G3PK20 – Serotransferrin in Gasterosteus aculeatus

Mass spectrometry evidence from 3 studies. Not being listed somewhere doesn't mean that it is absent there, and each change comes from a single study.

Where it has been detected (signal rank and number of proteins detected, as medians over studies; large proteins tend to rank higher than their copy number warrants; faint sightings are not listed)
  body cavity fluid; rank 3 of 150 (1 study)
  body cavity fluid (Gasterosteus aculeatus with Schistocephalus solidus); rank 4 of 180 (1 study)
  gill; rank 35 of 1200 (1 study)
  liver; rank 190 of 710 (1 study)